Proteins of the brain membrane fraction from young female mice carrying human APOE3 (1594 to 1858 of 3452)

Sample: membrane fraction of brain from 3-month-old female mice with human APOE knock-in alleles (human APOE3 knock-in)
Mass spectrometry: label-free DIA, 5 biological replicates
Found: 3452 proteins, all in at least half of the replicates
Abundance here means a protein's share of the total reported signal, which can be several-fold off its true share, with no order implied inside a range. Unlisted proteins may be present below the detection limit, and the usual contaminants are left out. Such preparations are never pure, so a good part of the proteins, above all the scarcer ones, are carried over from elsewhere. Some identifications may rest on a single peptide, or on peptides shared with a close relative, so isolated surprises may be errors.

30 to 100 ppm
Abhd6 (Monoacylglycerol lipase ABHD6) [usual location: late endosome membrane and lysosome]
Acot2 (Acyl-coenzyme A thioesterase 2, mitochondrial) [usual location: mitochondrion]
Acox1 (Peroxisomal acyl-coenzyme A oxidase 1) [usual location: peroxisome]
Acyp1 (Acylphosphatase-1)
Adcy9 (Adenylate cyclase type 9) [usual location: cell membrane]
Adh5 (Alcohol dehydrogenase class-3) [usual location: cytoplasm]
Afdn (Afadin) [usual location: cell junction and adherens junction]
Agap1 (Arf-GAP with GTPase, ANK repeat and PH domain-containing protein 1) [usual location: cytoplasm]
Ahcy (Adenosylhomocysteinase) [usual location: cytoplasm and melanosome]
Ak5 (Adenylate kinase isoenzyme 5) [usual location: cytoplasm]
Akap7 (A-kinase anchor protein 7 isoform gamma) [usual location: nucleus and cytoplasm]
Aldh1a1 (Aldehyde dehydrogenase 1A1) [usual location: cytoplasm and cytosol]
Anln (Anillin) [usual location: nucleus and cytoplasm]
Anpep (Aminopeptidase N) [usual location: cell membrane]
Api5 (Apoptosis inhibitor 5) [usual location: nucleus and cytoplasm]
Arhgap23 (Rho GTPase-activating protein 23)
Arhgap26 (Rho GTPase-activating protein 26) [usual location: cell junction and focal adhesion]
Arhgef33 (Rho guanine nucleotide exchange factor 33)
Arhgef9 (Rho guanine nucleotide exchange factor 9) [usual location: cytoplasm and postsynaptic density]
Armc1 (Armadillo repeat-containing protein 1) [usual location: cytoplasm and mitochondrion]
Aspa (Aspartoacylase) [usual location: cytoplasm and nucleus]
Atp9a (Probable phospholipid-transporting ATPase IIA) [usual location: early endosome membrane and recycling endosome membrane]
Bcap31 (B-cell receptor-associated protein 31) [usual location: endoplasmic reticulum]
Bpnt1 (3'(2'),5'-bisphosphate nucleotidase 1)
Brinp1 (BMP/retinoic acid-inducible neural-specific protein 1) [usual location: cytoplasm]
Brsk2 (Serine/threonine-protein kinase BRSK2) [usual location: cytoplasm and cytoskeleton]
C1qc (Complement C1q subcomponent subunit C) [usual location: secreted and cell surface]
Cacna1e (Voltage-dependent R-type calcium channel subunit alpha-1E) [usual location: membrane]
Cacnb3 (Voltage-dependent L-type calcium channel subunit beta-3) [usual location: cytoplasm]
Camsap3 (Calmodulin-regulated spectrin-associated protein 3) [usual location: cytoplasm and cytoskeleton]
Caprin1 (Caprin-1) [usual location: cytoplasm and cytoplasmic ribonucleoprotein granule]
Cavin1 (Caveolae-associated protein 1) [usual location: membrane and caveola]
Cbx3 (Chromobox protein homolog 3) [usual location: nucleus]
Ccdc177 (Coiled-coil domain-containing protein 177)
Ccsap (Centriole, cilia and spindle-associated protein) [usual location: cytoplasm and cytoskeleton]
Cd9 (CD9 antigen) [usual location: cell membrane and membrane]
Cd99l2 (CD99 antigen-like protein 2) [usual location: cell membrane and cell junction]
Cdc37 (Hsp90 co-chaperone Cdc37) [usual location: cytoplasm]
Cdk14 (Cyclin-dependent kinase 14) [usual location: cell membrane and cytoplasm]
Cdk18 (Cyclin-dependent kinase 18)
Cep170b (Centrosomal protein of 170 kDa protein B) [usual location: cytoplasm and cytoskeleton]
Chchd2 (Coiled-coil-helix-coiled-coil-helix domain-containing protein 2) [usual location: nucleus and mitochondrion]
Chd4 (Chromodomain-helicase-DNA-binding protein 4) [usual location: nucleus and cytoplasm]
Ckap4 (Cytoskeleton-associated protein 4) [usual location: endoplasmic reticulum and cell membrane]
Clmn (Calmin) [usual location: membrane and cytoplasm]
Clpp (ATP-dependent Clp protease proteolytic subunit, mitochondrial) [usual location: mitochondrion]
Cltb (Clathrin light chain B) [usual location: cytoplasmic vesicle membrane and membrane]
Cmtm5 (CKLF-like MARVEL transmembrane domain-containing protein 5) [usual location: membrane]
Cndp2 (Cytosolic non-specific dipeptidase) [usual location: cytoplasm]
Cnih4 (Protein cornichon homolog 4) [usual location: membrane and endoplasmic reticulum]
Cnksr2 (Connector enhancer of kinase suppressor of ras 2) [usual location: cytoplasm and membrane]
Copa (Coatomer subunit alpha) [usual location: cytoplasm and Golgi]
Cops3 (COP9 signalosome complex subunit 3) [usual location: cytoplasm and nucleus]
Cpe (Carboxypeptidase E) [usual location: cytoplasmic vesicle and secretory vesicle]
Cpt2 (Carnitine O-palmitoyltransferase 2, mitochondrial) [usual location: mitochondrion]
Cyld (Ubiquitin carboxyl-terminal hydrolase CYLD) [usual location: cytoplasm and perinuclear region]
Dad1 (Dolichyl-diphosphooligosaccharide--protein glycosyltransferase subunit DAD1) [usual location: endoplasmic reticulum]
Dars1 (Aspartate--tRNA ligase, cytoplasmic) [usual location: cytoplasm]
Dazap1 (DAZ-associated protein 1) [usual location: cytoplasm and nucleus]
Dclk2 (Serine/threonine-protein kinase DCLK2) [usual location: cytoplasm and cytoskeleton]
Dek (Protein DEK) [usual location: nucleus]
Dgkz (Diacylglycerol kinase zeta) [usual location: nucleus and cytoplasm]
Dhrs1 (Dehydrogenase/reductase SDR family member 1) [usual location: endoplasmic reticulum]
Dlgap2 (Disks large-associated protein 2) [usual location: cell membrane and postsynaptic density]
Dnajb11 (DnaJ homolog subfamily B member 11) [usual location: endoplasmic reticulum]
Dnajb2 (DnaJ homolog subfamily B member 2) [usual location: cytoplasm and nucleus]
Dnajb4 (DnaJ homolog subfamily B member 4) [usual location: cytoplasm and cell membrane]
Dock9 (Dedicator of cytokinesis protein 9) [usual location: endomembrane system]
Dst (Dystonin) [usual location: cytoplasm and cytoskeleton]
Dusp3 (Dual specificity protein phosphatase 3) [usual location: nucleus and cytoplasm]
Eci1 (Enoyl-CoA delta isomerase 1, mitochondrial) [usual location: mitochondrion]
Eci2 (Enoyl-CoA delta isomerase 2) [usual location: mitochondrion and peroxisome]
Eftud2 (116 kDa U5 small nuclear ribonucleoprotein component) [usual location: nucleus]
Ehd1 (EH domain-containing protein 1) [usual location: recycling endosome membrane and early endosome membrane]
Eif4a1 (Eukaryotic initiation factor 4A-I) [usual location: cytoplasm and perinuclear region]
Elfn2 (Protein phosphatase 1 regulatory subunit 29) [usual location: membrane]
Elmo2 (Engulfment and cell motility protein 2) [usual location: cytoplasm and cytosol]
Emb (Embigin) [usual location: cell membrane and synapse]
Emc1 (ER membrane protein complex subunit 1) [usual location: endoplasmic reticulum]
Emc3 (ER membrane protein complex subunit 3) [usual location: endoplasmic reticulum]
Emc7 (Endoplasmic reticulum membrane protein complex subunit 7) [usual location: endoplasmic reticulum]
Epdr1 (Mammalian ependymin-related protein 1) [usual location: lysosome and secreted]
Ephx1 (Epoxide hydrolase 1) [usual location: microsome membrane and endoplasmic reticulum]
Epn2 (Epsin-2) [usual location: cytoplasm]
Esd (S-formylglutathione hydrolase) [usual location: cytoplasm and cytoplasmic vesicle]
Exoc2 (Exocyst complex component 2) [usual location: midbody and midbody ring]
Exoc3 (Exocyst complex component 3) [usual location: cytoplasm and perinuclear region]
Exoc4 (Exocyst complex component 4) [usual location: midbody and midbody ring]
Exoc7 (Exocyst complex component 7) [usual location: cytoplasm and cytosol]
Faah (Fatty-acid amide hydrolase 1) [usual location: endoplasmic reticulum and Golgi]
Fam171a2 (Protein FAM171A2) [usual location: membrane]
Fam98b (Protein FAM98B) [usual location: nucleus and cytoplasm]
Fgf12 (Fibroblast growth factor 12) [usual location: nucleus]
Fkbp3 (Peptidyl-prolyl cis-trans isomerase FKBP3) [usual location: nucleus]
Flna (Filamin-A) [usual location: cytoplasm and cell cortex]
Fmnl2 (Formin-like protein 2)
Fxr1 (RNA-binding protein FXR1) [usual location: cytoplasm and cytoplasmic ribonucleoprotein granule]
Fxr2 (RNA-binding protein FXR2) [usual location: cytoplasm and cytoplasmic ribonucleoprotein granule]
Fxyd1 (Phospholemman) [usual location: cell membrane and sarcolemma]
G3bp2 (Ras GTPase-activating protein-binding protein 2) [usual location: cytoplasm and stress granule]
Gabarapl2 (Gamma-aminobutyric acid receptor-associated protein-like 2) [usual location: cytoplasmic vesicle and autophagosome]
Gabra6 (Gamma-aminobutyric acid receptor subunit alpha-6) [usual location: postsynaptic cell membrane and cell membrane]
Gabrb1 (Gamma-aminobutyric acid receptor subunit beta-1) [usual location: postsynaptic cell membrane and cell membrane]
Gde1 (Glycerophosphodiester phosphodiesterase 1) [usual location: cell membrane and cytoplasmic vesicle membrane]
Gdpd1 (Lysophospholipase D GDPD1) [usual location: cytoplasm and membrane]
Glg1 (Golgi apparatus protein 1) [usual location: cell membrane and Golgi]
Glrx3 (Glutaredoxin-3) [usual location: cytoplasm and cytosol]
Gnl1 (Guanine nucleotide-binding protein-like 1)
Gps1 (COP9 signalosome complex subunit 1) [usual location: cytoplasm and nucleus]
Gpx1 (Glutathione peroxidase 1) [usual location: cytoplasm and mitochondrion]
Grin2a (Glutamate receptor ionotropic, NMDA 2A) [usual location: cell projection and dendritic spine]
Gtf2i (General transcription factor II-I) [usual location: cytoplasm and nucleus]
Hdac11 (Histone deacetylase 11) [usual location: nucleus]
Hdhd2 (Haloacid dehalogenase-like hydrolase domain-containing protein 2)
Hmgb1 (High mobility group protein B1) [usual location: nucleus and cytoplasm]
Hmgcl (Hydroxymethylglutaryl-CoA lyase, mitochondrial) [usual location: mitochondrion and peroxisome]
Hsd17b8 ((3R)-3-hydroxyacyl-CoA dehydrogenase) [usual location: mitochondrion]
Hspg2 (Basement membrane-specific heparan sulfate proteoglycan core protein) [usual location: secreted and extracellular space]
Htra2 (Serine protease HTRA2, mitochondrial) [usual location: mitochondrion]
Idh1 (Isocitrate dehydrogenase [NADP] cytoplasmic) [usual location: cytoplasm and cytosol]
Ipo5 (Importin-5) [usual location: cytoplasm and nucleus]
Itgb8 (Integrin beta-8) [usual location: cell membrane]
Kcnb1 (Potassium voltage-gated channel subfamily B member 1) [usual location: cell membrane and perikaryon]
Kiaa0513 (Uncharacterized protein KIAA0513)
Kiaa1549 (UPF0606 protein KIAA1549) [usual location: membrane and cell projection]
Kif21a (Kinesin-like protein KIF21A) [usual location: cytoplasm and cytoskeleton]
Kifbp (KIF-binding protein) [usual location: cytoplasm and cytoskeleton]
Lamp1 (Lysosome-associated membrane glycoprotein 1) [usual location: lysosome and endosome membrane]
Lamp2 (Lysosome-associated membrane glycoprotein 2) [usual location: lysosome and endosome membrane]
Lgi2 (Leucine-rich repeat LGI family member 2) [usual location: secreted]
Lpcat4 (Lysophospholipid acyltransferase LPCAT4) [usual location: endoplasmic reticulum]
Lrpap1 (Alpha-2-macroglobulin receptor-associated protein) [usual location: rough endoplasmic reticulum lumen and endoplasmic reticulum]
Lrrc8a (Volume-regulated anion channel subunit LRRC8A) [usual location: cell membrane and lysosome]
Madd (MAP kinase-activating death domain protein) [usual location: cell membrane and cytoplasm]
Map7d2 (MAP7 domain-containing protein 2) [usual location: cytoplasm and cytoskeleton]
Mccc2 (Methylcrotonoyl-CoA carboxylase beta chain, mitochondrial) [usual location: mitochondrion]
Me2 (NAD-dependent malic enzyme, mitochondrial) [usual location: mitochondrion]
Me3 (NADP-dependent malic enzyme, mitochondrial) [usual location: mitochondrion]
Micu3 (Calcium uptake protein 3, mitochondrial) [usual location: mitochondrion]
Mpdu1 (Mannose-P-dolichol utilization defect 1 protein) [usual location: membrane]
Mpp3 (MAGUK p55 subfamily member 3) [usual location: apical cell membrane and cell membrane]
Mrpl12 (Large ribosomal subunit protein bL12m) [usual location: mitochondrion]
Mrps34 (Small ribosomal subunit protein mS34) [usual location: mitochondrion]
Mtfr1l (Mitochondrial fission regulator 1-like) [usual location: mitochondrion]
Myo6 (Unconventional myosin-VI) [usual location: Golgi and nucleus]
Naca (Nascent polypeptide-associated complex subunit alpha, muscle-specific form) [usual location: cytoplasm and nucleus]
Naxd (ATP-dependent (S)-NAD(P)H-hydrate dehydratase) [usual location: mitochondrion]
Ncln (BOS complex subunit NCLN) [usual location: endoplasmic reticulum]
Ndel1 (Nuclear distribution protein nudE-like 1) [usual location: cytoplasm and cytoskeleton]
Necab2 (N-terminal EF-hand calcium-binding protein 2) [usual location: cytoplasm and cell projection]
Nfs1 (Cysteine desulfurase) [usual location: mitochondrion]
Nid1 (Nidogen-1) [usual location: secreted and extracellular space]
Nid2 (Nidogen-2) [usual location: secreted and extracellular space]
Nptxr (Neuronal pentraxin receptor) [usual location: membrane]
Numa1 (Nuclear mitotic apparatus protein 1) [usual location: nucleus and nucleoplasm]
Nup133 (Nuclear pore complex protein Nup133) [usual location: nucleus and nuclear pore complex]
Nup93 (Nuclear pore complex protein Nup93) [usual location: nucleus and nuclear pore complex]
Pa2g4 (Proliferation-associated protein 2G4) [usual location: cytoplasm and nucleus]
Pacsin2 (Protein kinase C and casein kinase substrate in neurons protein 2) [usual location: cytoplasm and cytoskeleton]
Paics (Bifunctional phosphoribosylaminoimidazole carboxylase/phosphoribosylaminoimidazole succinocarboxamide synthetase)
Pcbp3 (Poly(rC)-binding protein 3) [usual location: cytoplasm]
Pcdhga4 (Protocadherin gamma-A4) [usual location: cell membrane]
Pck2 (Phosphoenolpyruvate carboxykinase [GTP], mitochondrial) [usual location: mitochondrion]
Pdk2 ([Pyruvate dehydrogenase (acetyl-transferring)] kinase isozyme 2, mitochondrial) [usual location: mitochondrion]
Pef1 (Peflin) [usual location: cytoplasm and endoplasmic reticulum]
Pgls (6-phosphogluconolactonase) [usual location: cytoplasm]
Pin1 (Peptidyl-prolyl cis-trans isomerase NIMA-interacting 1) [usual location: nucleus and cytoplasm]
Pip4k2b (Phosphatidylinositol 5-phosphate 4-kinase type-2 beta) [usual location: endoplasmic reticulum and cell membrane]
Plxnb1 (Plexin-B1) [usual location: cell membrane]
Ppme1 (Protein phosphatase methylesterase 1)
Ppp1cc (Serine/threonine-protein phosphatase PP1-gamma catalytic subunit) [usual location: cytoplasm and nucleus]
Preb (Guanine nucleotide-exchange factor SEC12) [usual location: endoplasmic reticulum and nucleus]
Prodh (Proline dehydrogenase 1, mitochondrial) [usual location: mitochondrion]
Prpf8 (Pre-mRNA-processing-splicing factor 8) [usual location: nucleus]
Prph (Peripherin) [usual location: cytoplasm and cytoskeleton]
Prpsap2 (Phosphoribosyl pyrophosphate synthase-associated protein 2)
Psma5 (Proteasome subunit alpha type-5) [usual location: cytoplasm and nucleus]
Psmb4 (Proteasome subunit beta type-4) [usual location: cytoplasm and nucleus]
Psmc2 (26S proteasome regulatory subunit 7) [usual location: cytoplasm]
Psmc3 (26S proteasome regulatory subunit 6A) [usual location: cytoplasm and nucleus]
Psmc6 (26S proteasome regulatory subunit 10B) [usual location: cytoplasm and nucleus]
Psmd3 (26S proteasome non-ATPase regulatory subunit 3)
Psmd9 (26S proteasome non-ATPase regulatory subunit 9)
Ptgds (Prostaglandin-H2 D-isomerase) [usual location: rough endoplasmic reticulum and nucleus]
Ptp4a1 (Protein tyrosine phosphatase type IVA 1) [usual location: cell membrane and early endosome]
Puf60 (Poly(U)-binding-splicing factor PUF60) [usual location: nucleus]
Rab3gap2 (Rab3 GTPase-activating protein non-catalytic subunit) [usual location: cytoplasm and endoplasmic reticulum]
Ralb (Ras-related protein Ral-B) [usual location: cell membrane and midbody]
Rap2c (Ras-related protein Rap-2c) [usual location: cytoplasm and recycling endosome membrane]
Rapgef2 (Rap guanine nucleotide exchange factor 2) [usual location: cytoplasm and perinuclear region]
Rasa3 (Ras GTPase-activating protein 3)
Rbfox1 (RNA binding protein fox-1 homolog 1) [usual location: nucleus and cytoplasm]
Rbm8a (RNA-binding protein 8A) [usual location: nucleus and cytoplasm]
Rbmx (RNA-binding motif protein, X chromosome) [usual location: nucleus]
Rcn2 (Reticulocalbin-2) [usual location: endoplasmic reticulum]
Reep2 (Receptor expression-enhancing protein 2) [usual location: membrane]
Rgs17 (Regulator of G-protein signaling 17) [usual location: membrane and synapse]
Rgs20 (Regulator of G-protein signaling 20) [usual location: membrane and nucleus]
Rhoq (Rho-related GTP-binding protein RhoQ) [usual location: cytoplasm and cell membrane]
Rnps1 (RNA-binding protein with serine-rich domain 1) [usual location: nucleus and cytoplasm]
Rpl39 (Large ribosomal subunit protein eL39) [usual location: cytoplasm]
Rps21 (Small ribosomal subunit protein eS21) [usual location: cytoplasm and cytosol]
RTRAF (RNA transcription, translation and transport factor protein) [usual location: nucleus and cytoplasm]
Ruvbl1 (RuvB-like 1) [usual location: nucleus and nucleoplasm]
Ryr2 (Ryanodine receptor 2) [usual location: sarcoplasmic reticulum membrane]
Sar1a (Small COPII coat GTPase SAR1A) [usual location: endoplasmic reticulum and Golgi]
Scarb2 (Lysosome membrane protein 2) [usual location: lysosome]
Scn4b (Sodium channel regulatory subunit beta-4) [usual location: cell membrane]
Sdr39u1 (Epimerase family protein SDR39U1)
Sec23a (Protein transport protein Sec23A) [usual location: cytoplasmic vesicle and copii-coated vesicle membrane]
Serpinb1a (Leukocyte elastase inhibitor A) [usual location: secreted and cytoplasm]
Set (Protein SET) [usual location: cytoplasm and cytosol]
Sf1 (Splicing factor 1) [usual location: nucleus]
Sf3a1 (Splicing factor 3A subunit 1) [usual location: nucleus]
Sh3gl1 (Endophilin-A2) [usual location: cytoplasm and early endosome membrane]
Shmt2 (Serine hydroxymethyltransferase, mitochondrial) [usual location: mitochondrion and cytoplasm]
Sigmar1 (Sigma non-opioid intracellular receptor 1) [usual location: nucleus and cytoplasmic vesicle]
Slc16a1 (Monocarboxylate transporter 1) [usual location: cell membrane and basolateral cell membrane]
Slc25a10 (Mitochondrial dicarboxylate carrier) [usual location: mitochondrion]
Slc25a31 (ADP/ATP translocase 4) [usual location: mitochondrion and membrane]
Slc30a9 (Proton-coupled zinc antiporter SLC30A9, mitochondrial) [usual location: mitochondrion and nucleus]
Slc9a1 (Sodium/hydrogen exchanger 1) [usual location: cell membrane and basolateral cell membrane]
Snrnp200 (U5 small nuclear ribonucleoprotein 200 kDa helicase) [usual location: nucleus]
Snrpa (U1 small nuclear ribonucleoprotein A) [usual location: nucleus]
Sntb2 (Beta-2-syntrophin) [usual location: membrane and cytoplasmic vesicle]
Snx27 (Sorting nexin-27) [usual location: early endosome membrane and cytoplasm]
Spcs2 (Signal peptidase complex subunit 2) [usual location: endoplasmic reticulum]
Specc1 (Cytospin-B) [usual location: nucleus and membrane]
Srrm2 (Serine/arginine repetitive matrix protein 2) [usual location: nucleus]
Srsf10 (Serine/arginine-rich splicing factor 10) [usual location: nucleus]
Strap (Serine-threonine kinase receptor-associated protein) [usual location: cytoplasm and nucleus]
Strn4 (Striatin-4) [usual location: cytoplasm and membrane]
Stt3b (Dolichyl-diphosphooligosaccharide--protein glycosyltransferase subunit STT3B) [usual location: endoplasmic reticulum]
Stum (Protein stum homolog) [usual location: membrane]
Stx4 (Syntaxin-4) [usual location: cell membrane and cell projection]
Svip (Small VCP/p97-interacting protein) [usual location: membrane and smooth endoplasmic reticulum membrane]
Taok1 (Serine/threonine-protein kinase TAO1) [usual location: cytoplasm]
Tecpr1 (Tectonin beta-propeller repeat-containing protein 1) [usual location: cytoplasmic vesicle and autophagosome membrane]
Tf (Serotransferrin) [usual location: secreted]
Timm17b (Mitochondrial import inner membrane translocase subunit Tim17-B) [usual location: mitochondrion]
Tmem109 (Voltage-gated monoatomic cation channel TMEM109) [usual location: nucleus and endoplasmic reticulum]
Tmem43 (Transmembrane protein 43) [usual location: endoplasmic reticulum and nucleus]
Tmod1 (Tropomodulin-1) [usual location: cytoplasm and cytoskeleton]
Top2b (DNA topoisomerase 2-beta) [usual location: nucleus and nucleolus]
Tpp1 (Tripeptidyl-peptidase 1) [usual location: lysosome and melanosome]
Tpt1 (Translationally-controlled tumor protein) [usual location: cytoplasm]
Trappc2 (Trafficking protein particle complex subunit 2) [usual location: cytoplasm and perinuclear region]
Trim46 (Tripartite motif-containing protein 46) [usual location: cell projection and axon]
Trim9 (E3 ubiquitin-protein ligase TRIM9) [usual location: cytoplasm and cell projection]
Tsfm (Elongation factor Ts, mitochondrial) [usual location: mitochondrion]
Tspan9 (Tetraspanin-9) [usual location: membrane]
Twf2 (Twinfilin-2) [usual location: cytoplasm and cytoskeleton]
Txnl1 (Thioredoxin-like protein 1) [usual location: cytoplasm and nucleus]
Txnrd2 (Thioredoxin reductase 2, mitochondrial) [usual location: mitochondrion]
Ubqln2 (Ubiquilin-2) [usual location: cytoplasm and nucleus]
Ugp2 (UTP--glucose-1-phosphate uridylyltransferase) [usual location: cytoplasm]
Upf1 (Regulator of nonsense transcripts 1) [usual location: cytoplasm and p-body]
Vac14 (Protein VAC14 homolog) [usual location: endosome membrane and microsome membrane]
Vcpip1 (Deubiquitinating protein VCPIP1) [usual location: nucleus and cytoplasm]
Vps16 (Vacuolar protein sorting-associated protein 16 homolog) [usual location: late endosome membrane and lysosome]
Vps45 (Vacuolar protein sorting-associated protein 45) [usual location: Golgi and endosome membrane]
Vps51 (Vacuolar protein sorting-associated protein 51 homolog) [usual location: Golgi and recycling endosome]
Vps52 (Vacuolar protein sorting-associated protein 52 homolog) [usual location: Golgi and endosome membrane]
Vti1b (Vesicle transport through interaction with t-SNAREs homolog 1B) [usual location: early endosome membrane and late endosome membrane]
Vwa8 (von Willebrand factor A domain-containing protein 8) [usual location: mitochondrion]